## Bsn – Protein bassoon, Rattus norvegicus [O88778]

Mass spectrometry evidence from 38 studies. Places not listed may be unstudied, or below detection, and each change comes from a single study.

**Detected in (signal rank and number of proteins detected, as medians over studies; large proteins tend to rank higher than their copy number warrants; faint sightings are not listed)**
• visual cortex: rank 16 of 1900 (1 study)
• lateral septum: rank 40 of 3800 (1 study)
• medial prefrontal cortex: rank 77 of 4500 (1 study)
• medial amygdala: rank 140 of 4500 (1 study)
• hippocampus: rank 140 of 4400 (9 studies, middle half 100 to 580)
• neocortex: rank 120 of 3300 (1 study)
• neurointermediate lobe of pituitary: rank 250 of 7400 (2 studies, 200 to 310)
• nucleus accumbens: rank 240 of 5900 (2 studies, 220 to 260)
• cerebellum molecular layer: rank 330 of 5100 (1 study)
• frontal cortex: rank 360 of 5800 (2 studies, 82 to 650)
• cerebral cortex: rank 470 of 3900 (1 study)
• cerebellar white matter: rank 660 of 4900 (1 study)
• spinal cord: rank 970 of 6200 (3 studies, 530 to 1100)
• brain: rank 730 of 3100 (6 studies, 200 to 1200)
• cortical neurons: rank 1100 of 4700 (1 study)
• muscle: rank 630 of 1400 (1 study)
• spinal dorsal horn: rank 1000 of 1700 (1 study)
• spleen: rank 1800 of 2600 (1 study)
• NR8383 cells: rank 2900 of 6000 (1 study)
• INS-1E cells: rank 3900 of 10000 (1 study)

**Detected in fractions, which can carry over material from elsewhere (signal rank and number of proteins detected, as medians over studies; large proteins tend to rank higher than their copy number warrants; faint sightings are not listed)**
• forebrain, postsynaptic density lattice: rank 3 of 360 (1 study)
• prefrontal cortex, synaptosomes: rank 13 of 1800 (1 study)
• frontal cortex, synaptosomes: rank 60 of 6700 (1 study)
• hippocampus, synaptoneurosomes: rank 60 of 3800 (1 study)
• striatum, membranes: rank 200 of 2400 (1 study)
• cultured neurons, membranes: rank 250 of 2300 (1 study)
• INS-1E cells, nucleus: rank 1200 of 9300 (1 study)

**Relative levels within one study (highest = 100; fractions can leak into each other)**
• brain 100, testis 88, lung 15, spleen 13
• fractions of INS-1E cells: nucleus 100, whole 14, membranes 12, cytoplasm 10

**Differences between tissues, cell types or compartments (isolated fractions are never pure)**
• Rattus norvegicus brain | synaptic vesicle fraction vs synaptosome fraction | 5.6x lower (n=3)
• Rattus norvegicus | brain vs liver | quantified only in brain (n=3)
• Rattus norvegicus INS-1E cells | cytoplasm vs total lysate | 1.9x lower (n=3)
• Rattus norvegicus INS-1E cells | nucleus vs total lysate | 6.6x higher (n=3)
• Rattus norvegicus | liver vs brain | 7x lower (n=8, technical repeats)